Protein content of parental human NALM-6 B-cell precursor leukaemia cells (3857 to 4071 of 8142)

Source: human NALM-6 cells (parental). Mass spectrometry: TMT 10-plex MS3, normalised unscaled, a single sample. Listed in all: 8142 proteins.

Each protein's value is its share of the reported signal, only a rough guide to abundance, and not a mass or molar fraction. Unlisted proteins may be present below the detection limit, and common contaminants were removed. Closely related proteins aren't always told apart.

| symbol | abundance (ppm) |
| --- | --- |
| GTPBP6 | 58 |
| WDR6 | 58 |
| RSRC1 | 58 |
| NSUN4 | 58 |
| ETV6 | 58 |
| SLC25A19 | 58 |
| ZFYVE19 | 58 |
| DNAJC1 | 58 |
| GCA | 58 |
| CASP8AP2 | 58 |
| FUNDC2 | 58 |
| AUP1 | 58 |
| ADPRHL2 | 58 |
| PTPMT1 | 58 |
| FN3KRP | 58 |
| RUNX1 | 58 |
| CNNM4 | 58 |
| ASPSCR1 | 58 |
| CDC7 | 58 |
| TATDN1 | 58 |
| POLR2G | 58 |
| EXOSC4 | 58 |
| FKBP11 | 58 |
| CCDC134 | 58 |
| SHTN1 | 58 |
| RAP2C | 58 |
| MTX1 | 58 |
| CHCHD2 | 58 |
| TIMMDC1 | 58 |
| CAVIN1 | 58 |
| RBM45 | 58 |
| GIPC1 | 57 |
| ANKZF1 | 57 |
| TRMT5 | 57 |
| RNF123 | 57 |
| POM121C | 57 |
| LRCH1 | 57 |
| GTF2H4 | 57 |
| SAP130 | 57 |
| CDC123 | 57 |
| KHNYN | 57 |
| GATB | 57 |
| NTHL1 | 57 |
| DUX4 | 57 |
| PRKRIP1 | 57 |
| UBP1 | 57 |
| NEK6 | 57 |
| LGALS3BP | 57 |
| TDP1 | 57 |
| PGRMC1 | 57 |
| CEP44 | 57 |
| MRPL3 | 57 |
| DCP1B | 57 |
| POLDIP2 | 57 |
| LYSMD2 | 57 |
| PPP1CB | 57 |
| CISD2 | 57 |
| HIF1AN | 57 |
| TRMU | 57 |
| HPS6 | 56 |
| COMMD4 | 56 |
| TBL1X | 56 |
| RPF1 | 56 |
| C1orf35 | 56 |
| PAFAH1B2 | 56 |
| PDK1 | 56 |
| FNBP1L | 56 |
| ADAM17 | 56 |
| IMP3 | 56 |
| FARS2 | 56 |
| AP5Z1 | 56 |
| NISCH | 56 |
| PRMT9 | 56 |
| PLXNB2 | 56 |
| AVL9 | 56 |
| ATP6V1G1 | 56 |
| JMY | 56 |
| ADPRHL1 | 56 |
| GGA3 | 56 |
| TFB1M | 56 |
| MARF1 | 56 |
| PIK3C2B | 56 |
| MTMR12 | 56 |
| TRMT61B | 56 |
| HAX1 | 56 |
| KYAT1 | 56 |
| KLHDC4 | 56 |
| NOSTRIN | 56 |
| AS3MT | 56 |
| NUDT3 | 56 |
| PASK | 56 |
| CLASRP | 56 |
| PYGL | 56 |
| TAF6L | 56 |
| CMIP | 56 |
| TRIAP1 | 56 |
| SSFA2 | 55 |
| EIPR1 | 55 |
| DNAJC17 | 55 |
| SYNE1 | 55 |
| WDR59 | 55 |
| GBA | 55 |
| CFAP20 | 55 |
| KANSL1 | 55 |
| APOO | 55 |
| NKAP | 55 |
| LLGL1 | 55 |
| PSMC3IP | 55 |
| WDR7 | 55 |
| ZKSCAN8 | 55 |
| KHDC4 | 55 |
| ERVK3-1 | 55 |
| SSH2 | 55 |
| BIN3 | 55 |
| FAM129B | 55 |
| C1orf52 | 55 |
| C11orf54 | 55 |
| C6orf203 | 55 |
| STK38L | 55 |
| GENCDS_ENST00000321367.7 | 55 |
| ARL2 | 55 |
| PRCC | 55 |
| SNIP1 | 55 |
| RGS10 | 55 |
| PHF10 | 55 |
| RNF31 | 55 |
| MRPS30 | 55 |
| KIF18B | 55 |
| ECD | 55 |
| DHX35 | 55 |
| SPECC1 | 55 |
| TCF12 | 55 |
| CENPQ | 55 |
| RASGRP2 | 55 |
| GSE1 | 54 |
| WDR81 | 54 |
| MUCL1 | 54 |
| ATAD1 | 54 |
| PTGR2 | 54 |
| TRAPPC12 | 54 |
| MAN1B1 | 54 |
| NTPCR | 54 |
| C12orf45 | 54 |
| FCHSD2 | 54 |
| WDR24 | 54 |
| ACAP1 | 54 |
| MCRS1 | 54 |
| ESAM | 54 |
| HNRNPLL | 54 |
| SNF8 | 54 |
| GSDMD | 54 |
| TRPM7 | 54 |
| EPHX1 | 54 |
| LSM8 | 54 |
| LIN7C | 54 |
| CCDC59 | 54 |
| STK11IP | 54 |
| MLLT11 | 54 |
| BPHL | 54 |
| MVK | 54 |
| TFB2M | 54 |
| OXNAD1 | 54 |
| STAT5B | 54 |
| UBE2R2 | 54 |
| TYK2 | 54 |
| TMX4 | 54 |
| CTSA | 54 |
| NDUFA8 | 53 |
| CISD1 | 53 |
| TRIM4 | 53 |
| PMVK | 53 |
| XIAP | 53 |
| LPGAT1 | 53 |
| QSOX2 | 53 |
| PIAS4 | 53 |
| TRIM5 | 53 |
| SETMAR | 53 |
| UQCC1 | 53 |
| CDKN2AIPNL | 53 |
| LIX1L | 53 |
| DNAJB14 | 53 |
| TYW1 | 53 |
| SLC2A3 | 53 |
| MPPED2 | 53 |
| DAD1 | 53 |
| VRK2 | 53 |
| FRA10AC1 | 53 |
| AURKA | 53 |
| KNSTRN | 53 |
| FAM111A | 53 |
| AGAP2 | 53 |
| ENG | 53 |
| PXK | 53 |
| TRA2A | 53 |
| RAB29 | 53 |
| ARNT | 53 |
| SCARB1 | 53 |
| MYO1C | 53 |
| MTMR3 | 53 |
| RALGAPA1 | 53 |
| CNOT4 | 53 |
| ERGIC3 | 53 |
| ATPAF1 | 53 |
| NUBP2 | 52 |
| COPS7A | 52 |
| NUP43 | 52 |
| MAPK9 | 52 |
| APP | 52 |
| NXN | 52 |
| TRAPPC13 | 52 |
| TOR1A | 52 |
| OFD1 | 52 |
| ISOC2 | 52 |
| CHMP6 | 52 |
| KIF3B | 52 |